Cavia porcellus P4HB, Protein disulfide-isomerase [H0VL04]

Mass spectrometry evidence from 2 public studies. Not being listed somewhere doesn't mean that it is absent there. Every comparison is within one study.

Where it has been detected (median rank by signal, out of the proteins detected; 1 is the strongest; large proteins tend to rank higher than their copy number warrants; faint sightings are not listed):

sclera — no. 70 of 6100 (1 study)
choroid — no. 110 of 6700 (1 study)
retina — no. 140 of 6600 (1 study)
cochlea — no. 220 of 1300 (1 study)